# bcn92 (LYR motif-containing protein 4 homolog) in Drosophila melanogaster

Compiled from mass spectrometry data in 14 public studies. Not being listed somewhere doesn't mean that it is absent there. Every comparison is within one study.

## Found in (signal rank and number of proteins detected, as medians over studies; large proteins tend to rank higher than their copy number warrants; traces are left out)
- midgut; rank 250 of 2400 (1 study)
- prepupa; rank 530 of 6900 (1 study)
- larva; rank 1100 of 5100 (2 studies, 870 to 1300)
- head; rank 1200 of 5300 (3 studies, 750 to 2400)
- testis; rank 1400 of 5700 (1 study)
- whole body; rank 1500 of 4900 (2 studies, 1100 to 1900)
- S2R+ cells; rank 1600 of 4200 (1 study)
- flight muscle; rank 1200 of 2200 (1 study)

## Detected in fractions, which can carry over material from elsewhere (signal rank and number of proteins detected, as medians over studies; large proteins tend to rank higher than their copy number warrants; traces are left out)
- L2-4 cells, final pellet; rank 520 of 3300 (1 study)
- L2-4 cells, membranes; rank 570 of 3900 (1 study)
- L2-4 cells, soluble nuclear extract; rank 640 of 3800 (1 study)
- L2-4 cells, chromatin; rank 840 of 3400 (1 study)

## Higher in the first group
- POLγ exonuclease-deficient mtDNA mutator vs tamas wild-type control [fat body of third instar Drosophila melanogaster larvae]: 1.8x (n=4)
- POLγ exonuclease-deficient mtDNA mutator vs tamas wild-type control [whole third instar Drosophila melanogaster larvae]: 1.6x (n=4)
- Fl(2)d knockdown vs lacZ control knockdown [Drosophila S2R+ cells]: 1.6x (n=4)
- RpS3 heterozygous mutant vs wild type [wing imaginal discs of third-instar larvae of Drosophila melanogaster]: 1.8x (n=3)

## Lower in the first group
- P. entomophila infection (16 h) vs uninfected [dissected guts of adult female Drosophila melanogaster]: 1.8x (n=5)
- 0 h RPF vs -4 h RPF [midguts of w1118 Drosophila melanogaster animals]: 1.5x (n=4)
- additional heterozygous Xrp1 M2-73 mutation vs RpS3 heterozygous mutant alone [wing imaginal discs of third-instar larvae of Drosophila melanogaster]: 1.6x (n=3)

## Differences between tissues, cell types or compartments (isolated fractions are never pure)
- jump muscle vs flight muscle [Drosophila melanogaster]: 2.7x lower (n=2)